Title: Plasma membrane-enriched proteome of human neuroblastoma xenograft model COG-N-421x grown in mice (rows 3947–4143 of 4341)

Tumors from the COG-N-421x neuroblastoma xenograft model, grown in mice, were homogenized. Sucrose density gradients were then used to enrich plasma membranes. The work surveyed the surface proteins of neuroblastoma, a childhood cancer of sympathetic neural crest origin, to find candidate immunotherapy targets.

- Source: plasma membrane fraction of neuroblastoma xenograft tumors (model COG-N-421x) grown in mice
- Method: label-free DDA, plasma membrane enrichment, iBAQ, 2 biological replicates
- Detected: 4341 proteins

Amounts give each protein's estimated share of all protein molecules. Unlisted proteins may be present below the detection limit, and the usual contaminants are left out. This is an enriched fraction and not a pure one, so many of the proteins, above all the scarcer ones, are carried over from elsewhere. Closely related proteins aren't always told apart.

Cytotoxic granule associated RNA binding protein TIA1 (TIA1): 1.6 ppm, annotated in: nucleus and cytoplasm; Nuclear pore complex protein Nup50 (NUP50): 1.6 ppm, annotated in: nucleus and nuclear pore complex; Zinc finger protein 804A (ZNF804A): 1.6 ppm; TBC1 domain family member 5 (TBC1D5): 1.6 ppm, annotated in: endosome membrane and cytoplasmic vesicle; DNA-directed RNA polymerase I subunit RPA1 (POLR1A): 1.6 ppm, annotated in: nucleus and nucleolus; Kinesin-like protein KIF15 (KIF15): 1.6 ppm, annotated in: cytoplasm and cytoskeleton; Mediator of RNA polymerase II transcription subunit 27 (MED27): 1.6 ppm, annotated in: nucleus; 26S proteasome non-ATPase regulatory subunit 5 (PSMD5): 1.6 ppm; Transcription intermediary factor 1-alpha (TRIM24): 1.6 ppm, annotated in: nucleus and cytoplasm; DCC-interacting protein 13-beta (APPL2): 1.6 ppm, annotated in: early endosome membrane and nucleus; Nesprin-2 (SYNE2): 1.5 ppm, annotated in: nucleus and sarcoplasmic reticulum membrane.
U4/U6.U5 tri-snRNP-associated protein 1 (SART1): 1.5 ppm, annotated in: nucleus; p21-activated protein kinase-interacting protein 1 (PAK1IP1): 1.5 ppm, annotated in: nucleus and nucleolus; Keratinocyte-associated transmembrane protein 2 (KCT2): 1.5 ppm, annotated in: membrane; Follistatin-related protein 1 (FSTL1): 1.5 ppm, annotated in: secreted; Alanine aminotransferase 2 (GPT2): 1.5 ppm; Actin-like protein 6B (ACTL6B): 1.5 ppm, annotated in: nucleus; Early endosome antigen 1 (EEA1): 1.5 ppm, annotated in: cytoplasm and early endosome membrane; Mitogen-activated protein kinase 14 (MAPK14): 1.5 ppm, annotated in: cytoplasm and nucleus; Protein transport protein Sec24D (SEC24D): 1.5 ppm, annotated in: cytoplasmic vesicle and copii-coated vesicle membrane; 4-aminobutyrate aminotransferase, mitochondrial (ABAT): 1.5 ppm, annotated in: mitochondrion; Patatin-like phospholipase domain-containing protein 6 (PNPLA6): 1.5 ppm, annotated in: endoplasmic reticulum.
Reticulon-4 receptor (RTN4R): 1.5 ppm, annotated in: cell membrane and membrane raft; Sorting nexin-30 (SNX30): 1.5 ppm, annotated in: early endosome membrane; Metabotropic glycine receptor (GPR158): 1.5 ppm, annotated in: cell membrane and postsynaptic cell membrane; FSD1-like protein (FSD1L): 1.5 ppm; EH domain-containing protein 3 (EHD3): 1.5 ppm, annotated in: recycling endosome membrane and cell membrane; Integrator complex subunit 3 (INTS3): 1.5 ppm, annotated in: nucleus and cytoplasm; Exosome complex component 10 (EXOSC10): 1.5 ppm, annotated in: cytoplasm and nucleus; Protein phosphatase 1 regulatory subunit 21 (PPP1R21): 1.5 ppm, annotated in: early endosome; MORC family CW-type zinc finger protein 1 (MORC1): 1.5 ppm, annotated in: nucleus; Mitochondrial dynamics protein MIEF1 (MIEF1): 1.5 ppm, annotated in: mitochondrion; Origin recognition complex subunit 3 (ORC3): 1.5 ppm, annotated in: nucleus and chromosome.
RISC-loading complex subunit TARBP2 (TARBP2): 1.5 ppm, annotated in: cytoplasm and perinuclear region; Partitioning defective 3 homolog (PARD3): 1.4 ppm, annotated in: cytoplasm and endomembrane system; Mini-chromosome maintenance complex-binding protein (MCMBP): 1.4 ppm, annotated in: nucleus; E3 ubiquitin-protein ligase BRE1B (RNF40): 1.4 ppm, annotated in: nucleus; CDK5 and ABL1 enzyme substrate 2 (CABLES2): 1.4 ppm; Zinc-regulated GTPase metalloprotein activator 1A (ZNG1A/ZNG1B/ZNG1E/…): 1.4 ppm, annotated in: nucleus; Cyclin-dependent kinase 16 (CDK16): 1.4 ppm, annotated in: cytoplasm and cytoplasmic vesicle; Kinetochore-associated protein 1 (KNTC1): 1.4 ppm, annotated in: cytoplasm and nucleus; SLIT-ROBO Rho GTPase-activating protein 1 (SRGAP1): 1.4 ppm; LIM domain-binding protein 1 (LDB1): 1.4 ppm, annotated in: nucleus; Required for meiotic nuclear division protein 1 homolog (RMND1): 1.4 ppm, annotated in: mitochondrion.
Microtubule-actin cross-linking factor 1, isoforms 1/2/3/4/5 (MACF1): 1.4 ppm, annotated in: cytoplasm and cytoskeleton; AT-rich interactive domain-containing protein 1A (ARID1A): 1.4 ppm, annotated in: nucleus; Beta-1,3-galactosyltransferase 6 (B3GALT6): 1.4 ppm, annotated in: Golgi; RalBP1-associated Eps domain-containing protein 1 (REPS1): 1.4 ppm, annotated in: membrane and clathrin-coated pit; Scavenger receptor class F member 2 (SCARF2): 1.4 ppm, annotated in: membrane; Condensin-2 complex subunit H2 (NCAPH2): 1.4 ppm, annotated in: nucleus and chromosome; Sterol regulatory element-binding protein cleavage-activating protein (SCAP): 1.4 ppm, annotated in: endoplasmic reticulum and Golgi; mRNA-capping enzyme (RNGTT): 1.4 ppm, annotated in: nucleus; Conserved oligomeric Golgi complex subunit 6 (COG6): 1.4 ppm, annotated in: Golgi; Microtubule-associated protein 6 (MAP6): 1.3 ppm, annotated in: cytoplasm and cytoskeleton; Protein zyg-11 homolog B (ZYG11B): 1.3 ppm, annotated in: cytoplasm.
UDP-N-acetylglucosamine--peptide N-acetylglucosaminyltransferase 110 kDa subunit (OGT): 1.3 ppm, annotated in: nucleus and cytoplasm; Protein LSM14 homolog A (LSM14A): 1.3 ppm, annotated in: cytoplasm and p-body; Son of sevenless homolog 1 (SOS1): 1.3 ppm; Eukaryotic peptide chain release factor GTP-binding subunit ERF3B (GSPT2): 1.3 ppm, annotated in: cytoplasm; Semaphorin-4B (SEMA4B): 1.3 ppm, annotated in: membrane; ATP-dependent clpX-like chaperone, mitochondrial (CLPX): 1.3 ppm, annotated in: mitochondrion; Ubiquitin-protein ligase E3A (UBE3A): 1.3 ppm, annotated in: cytoplasm and nucleus; Lysine-specific demethylase 9 (RSBN1): 1.3 ppm, annotated in: nucleus; Phospholipid transfer protein C2CD2L (C2CD2L): 1.3 ppm, annotated in: endoplasmic reticulum and cell membrane; Myosin light chain kinase, smooth muscle (MYLK): 1.3 ppm, annotated in: cytoplasm and cell projection; Serine/arginine repetitive matrix protein 2 (SRRM2): 1.3 ppm, annotated in: nucleus.
Kinetochore protein Spc24 (SPC24): 1.3 ppm, annotated in: nucleus and chromosome; Origin recognition complex subunit 5 (ORC5): 1.3 ppm, annotated in: nucleus and chromosome; Brefeldin A-inhibited guanine nucleotide-exchange protein 1 (ARFGEF1): 1.3 ppm, annotated in: cytoplasm and perinuclear region; Glycerol-3-phosphate acyltransferase 1, mitochondrial (GPAM): 1.3 ppm, annotated in: mitochondrion; Gap junction alpha-1 protein (GJA1): 1.3 ppm, annotated in: cell membrane and cell junction; Exostosin-like 3 (EXTL3): 1.3 ppm, annotated in: endoplasmic reticulum and Golgi; Protein NYNRIN (NYNRIN): 1.3 ppm, annotated in: membrane; Serine/threonine-protein phosphatase 4 regulatory subunit 1 (PPP4R1): 1.3 ppm; Zinc finger protein ZPR1 (ZPR1): 1.3 ppm, annotated in: nucleus and nucleolus; Kinesin-like protein KIF11 (KIF11): 1.3 ppm, annotated in: cytoplasm and cytoskeleton; Heat shock 70 kDa protein 14 (HSPA14): 1.3 ppm, annotated in: cytoplasm and cytosol.
Phosphatidylinositol-3-phosphate phosphatase MTMR1 (MTMR1): 1.3 ppm, annotated in: cell membrane and cytoplasm; Myosin-11 (MYH11): 1.3 ppm, annotated in: melanosome; Leucyl-cystinyl aminopeptidase (LNPEP): 1.3 ppm, annotated in: cell membrane and secreted; GTP-binding protein 2 (GTPBP2): 1.3 ppm; HEAT repeat-containing protein 1 (HEATR1): 1.3 ppm, annotated in: nucleus and nucleolus; Secernin-3 (SCRN3): 1.3 ppm; Thymidine kinase, cytosolic (TK1): 1.3 ppm, annotated in: cytoplasm; Ras-associated and pleckstrin homology domains-containing protein 1 (RAPH1): 1.3 ppm, annotated in: cell membrane and cell projection; Guanine deaminase (GDA): 1.2 ppm; Triokinase/FMN cyclase (TKFC): 1.2 ppm; CTP synthase 2 (CTPS2): 1.2 ppm.
Beta-1,3-N-acetylglucosaminyltransferase lunatic fringe (LFNG): 1.2 ppm, annotated in: Golgi; SH3 domain-binding protein 4 (SH3BP4): 1.2 ppm, annotated in: membrane and clathrin-coated pit; Collagen alpha-1(XIV) chain (COL14A1): 1.2 ppm, annotated in: secreted and extracellular space; Guanylate cyclase soluble subunit beta-1 (GUCY1B1): 1.2 ppm, annotated in: cytoplasm; EF-hand domain-containing protein D2 (EFHD2): 1.2 ppm, annotated in: membrane raft; Lon protease homolog 2, peroxisomal (LONP2): 1.2 ppm, annotated in: peroxisome; Epsin-2 (EPN2): 1.2 ppm, annotated in: cytoplasm and cytoplasmic vesicle; Tyrosine-protein kinase BAZ1B (BAZ1B): 1.2 ppm, annotated in: nucleus; U3 small nucleolar RNA-associated protein 4 homolog (UTP4): 1.2 ppm, annotated in: nucleus and nucleolus; EH domain-binding protein 1 (EHBP1): 1.2 ppm, annotated in: cytoplasm and membrane; Ribonuclease T2 (RNASET2): 1.2 ppm, annotated in: secreted and lysosome.
TLE family member 5 (TLE5): 1.2 ppm, annotated in: nucleus; Teneurin-4 (TENM4): 1.2 ppm, annotated in: cell membrane and cell projection; MAP7 domain-containing protein 2 (MAP7D2): 1.2 ppm, annotated in: cytoplasm and cytoskeleton; Soluble lamin-associated protein of 75 kDa (FAM169A): 1.2 ppm, annotated in: nucleus; Nucleolar protein 14 (NOP14): 1.2 ppm, annotated in: nucleus and nucleolus; Ankyrin repeat and KH domain-containing protein 1 (ANKHD1): 1.2 ppm, annotated in: cytoplasm; ARF GTPase-activating protein GIT2 (GIT2): 1.2 ppm; GDP-fucose protein O-fucosyltransferase 2 (POFUT2): 1.2 ppm, annotated in: endoplasmic reticulum and Golgi; TBC1 domain family member 20 (TBC1D20): 1.2 ppm, annotated in: membrane; Junctophilin-1 (JPH1): 1.1 ppm, annotated in: cell membrane and endoplasmic reticulum; Bridging integrator 2 (BIN2): 1.1 ppm, annotated in: cytoplasm and cell projection.
Integrin alpha-11 (ITGA11): 1.1 ppm, annotated in: membrane; Na(+)/H(+) exchange regulatory cofactor NHE-RF3 (PDZK1/PDZK1P1): 1.1 ppm, annotated in: membrane and cell membrane; Cleavage stimulation factor subunit 3 (CSTF3): 1.1 ppm, annotated in: nucleus; Dual specificity tyrosine-phosphorylation-regulated kinase 1A (DYRK1A/DYRK1B): 1.1 ppm, annotated in: nucleus; Testis-expressed protein 10 (TEX10): 1.1 ppm, annotated in: nucleus and nucleoplasm; Small ribosomal subunit protein mS39 (PTCD3): 1.1 ppm, annotated in: mitochondrion; 3-hydroxy-3-methylglutaryl-coenzyme A reductase (HMGCR): 1.1 ppm, annotated in: endoplasmic reticulum and peroxisome; Myomesin-1 (MYOM1): 1.1 ppm, annotated in: cytoplasm and myofibril; Disco-interacting protein 2 homolog C (DIP2C): 1.1 ppm; Vacuolar protein sorting-associated protein 33B (VPS33B): 1.1 ppm, annotated in: late endosome membrane and lysosome; von Willebrand factor A domain-containing protein 8 (VWA8): 1.1 ppm, annotated in: mitochondrion and peroxisome.
Long-chain fatty acid transport protein 1 (SLC27A1): 1.1 ppm, annotated in: cell membrane and endomembrane system; BAG family molecular chaperone regulator 1 (BAG1): 1.1 ppm, annotated in: nucleus and cytoplasm; Hydroxyacylglutathione hydrolase, mitochondrial (HAGH): 1.1 ppm, annotated in: mitochondrion and cytoplasm; WASH complex subunit 2A (WASHC2A): 1.1 ppm, annotated in: early endosome membrane and cell membrane; Thioredoxin domain-containing protein 16 (TXNDC16): 1.1 ppm, annotated in: secreted and endoplasmic reticulum; Bcl-2-associated transcription factor 1 (BCLAF1): 1.1 ppm, annotated in: cytoplasm and nucleus; Reversion-inducing cysteine-rich protein with Kazal motifs (RECK): 1.1 ppm, annotated in: cell membrane; Nucleoporin Nup37 (NUP37): 1.1 ppm, annotated in: chromosome and centromere; TATA-binding protein-associated factor 172 (BTAF1): 1.1 ppm, annotated in: nucleus; Protein MON2 homolog (MON2): 1.1 ppm, annotated in: early endosome membrane; Bifunctional polynucleotide phosphatase/kinase (PNKP): 1.1 ppm, annotated in: nucleus and chromosome.
Tetratricopeptide repeat protein 17 (TTC17): 1.1 ppm, annotated in: cytoplasm and cell membrane; Protein NEDD1 (NEDD1): 1.1 ppm, annotated in: cytoplasm and cytoskeleton; Unconventional myosin-IXb (MYO9B): 1.1 ppm, annotated in: cytoplasm and cell cortex; FAST kinase domain-containing protein 5, mitochondrial (FASTKD5): 1.1 ppm, annotated in: mitochondrion; DNA repair protein RAD51 homolog 3 (RAD51C): 1.1 ppm, annotated in: nucleus and cytoplasm; Protein timeless homolog (TIMELESS): 1 ppm, annotated in: nucleus and chromosome; Ubiquitin conjugation factor E4 A (UBE4A): 1 ppm, annotated in: cytoplasm; Myosin-13 (MYH13): 1 ppm, annotated in: cytoplasm and myofibril; Guanine nucleotide exchange factor DBS (MCF2L): 1 ppm, annotated in: cytoplasm and cell membrane; SUN domain-containing ossification factor (SUCO): 1 ppm, annotated in: rough endoplasmic reticulum membrane; Slit homolog 2 protein (SLIT2): 1 ppm, annotated in: secreted.
Tyrosine-protein kinase SYK (SYK): 1 ppm, annotated in: cell membrane and cytoplasm; Suppressor of tumorigenicity 7 protein (ST7): 1 ppm, annotated in: membrane; GTPase Era, mitochondrial (ERAL1): 1 ppm, annotated in: mitochondrion; T-complex protein 11-like protein 1 (TCP11L1): 1 ppm; Multiple epidermal growth factor-like domains protein 8 (MEGF8): 1 ppm, annotated in: membrane; Queuosine 5'-phosphate N-glycosylase/hydrolase (QNG1): 1 ppm; RNA polymerase II-associated protein 1 (RPAP1): 1 ppm, annotated in: nucleus; Adenylyl cyclase-associated protein 2 (CAP2): 1 ppm, annotated in: cell membrane; Cell division control protein 45 homolog (CDC45): 1 ppm, annotated in: nucleus and chromosome; Protein crumbs homolog 2 (CRB2): 1 ppm, annotated in: apical cell membrane and cytoplasm; Arylsulfatase B (ARSB): 1 ppm, annotated in: lysosome and cell surface.
Membrane-bound transcription factor site-1 protease (MBTPS1): 1 ppm, annotated in: endoplasmic reticulum and Golgi; Sorting nexin-19 (SNX19): 0.99 ppm, annotated in: early endosome membrane and cytoplasmic vesicle membrane; Cytoskeleton-associated protein 2 (CKAP2): 0.99 ppm, annotated in: cytoplasm and cytoskeleton; NEDD8 ultimate buster 1 (NUB1): 0.99 ppm, annotated in: nucleus; SLIT-ROBO Rho GTPase-activating protein 3 (SRGAP3): 0.98 ppm; 5'-nucleotidase domain-containing protein 3 (NT5DC3): 0.98 ppm; SWI/SNF-related matrix-associated actin-dependent regulator of chromatin subfamily A member 1 (SMARCA1): 0.97 ppm, annotated in: nucleus and chromosome; Influenza virus NS1A-binding protein (IVNS1ABP): 0.97 ppm, annotated in: cytoplasm and cytoskeleton; Insulin-degrading enzyme (IDE): 0.97 ppm, annotated in: cytoplasm and cytosol; Solute carrier family 38 member 10 (SLC38A10): 0.97 ppm, annotated in: membrane; Lysine-specific demethylase 3B (KDM3B): 0.96 ppm, annotated in: nucleus.
tRNA-splicing endonuclease subunit Sen34 (TSEN34): 0.96 ppm, annotated in: nucleus and nucleolus; Transcription factor IIIB 90 kDa subunit (BRF1): 0.95 ppm, annotated in: nucleus; Bifunctional arginine demethylase and lysyl-hydroxylase JMJD6 (JMJD6): 0.95 ppm, annotated in: nucleus and nucleoplasm; Anaphase-promoting complex subunit 4 (ANAPC4): 0.95 ppm, annotated in: nucleus; Stromal interaction molecule 2 (STIM2): 0.94 ppm, annotated in: endoplasmic reticulum; Serine/threonine-protein kinase Nek9 (NEK9): 0.94 ppm, annotated in: cytoplasm and nucleus; FMR1-interacting protein NUFIP2 (NUFIP2): 0.93 ppm, annotated in: nucleus and cytoplasm; Intermembrane lipid transfer protein VPS13C (VPS13C): 0.93 ppm, annotated in: mitochondrion and lipid droplet; Cohesin subunit SA-2 (STAG2): 0.93 ppm, annotated in: nucleus and chromosome; Proliferation marker protein Ki-67 (MKI67): 0.93 ppm, annotated in: chromosome and nucleus; MAP kinase-activating death domain protein (MADD): 0.93 ppm, annotated in: cell membrane and cytoplasm.
E3 ubiquitin-protein ligase HECTD1 (HECTD1): 0.92 ppm; Transcriptional repressor CTCF (CTCF): 0.92 ppm, annotated in: nucleus and nucleoplasm; REST corepressor 2 (RCOR2): 0.92 ppm, annotated in: nucleus; Transmembrane protein 131 (TMEM131): 0.92 ppm, annotated in: membrane; N-acetylgalactosamine-6-sulfatase (GALNS): 0.91 ppm, annotated in: lysosome; Microtubule-associated protein 2 (MAP2): 0.91 ppm, annotated in: cytoplasm and cytoskeleton; U4/U6 small nuclear ribonucleoprotein Prp4 (PRPF4): 0.9 ppm, annotated in: nucleus; Serine/threonine-protein kinase MRCK beta (CDC42BPB): 0.89 ppm, annotated in: cytoplasm and cell membrane; Protein RRP5 homolog (PDCD11): 0.89 ppm, annotated in: nucleus and nucleolus; Serine/threonine-protein kinase PAK 1 (PAK1): 0.88 ppm, annotated in: cytoplasm and cell junction; WD repeat-containing protein 36 (WDR36): 0.87 ppm, annotated in: nucleus and nucleolus.
Selenocysteine-specific elongation factor (EEFSEC): 0.86 ppm, annotated in: cytoplasm and nucleus; Sepiapterin reductase (SPR): 0.86 ppm, annotated in: cytoplasm; Cytoplasmic 60S subunit biogenesis factor ZNF622 (ZNF622): 0.86 ppm, annotated in: cytoplasm and nucleus; TBC1 domain family member 9B (TBC1D9B): 0.86 ppm, annotated in: membrane; Capping protein-inhibiting regulator of actin dynamics (CRACD): 0.86 ppm, annotated in: cytoplasm and cytosol; Dedicator of cytokinesis protein 9 (DOCK9): 0.85 ppm, annotated in: endomembrane system; Pumilio homolog 3 (PUM3): 0.85 ppm, annotated in: nucleus and nucleolus; Glomulin (GLMN): 0.85 ppm; HAUS augmin-like complex subunit 5 (HAUS5): 0.84 ppm, annotated in: cytoplasm and cytoskeleton; Transforming acidic coiled-coil-containing protein 3 (TACC3): 0.84 ppm, annotated in: cytoplasm and cytoskeleton.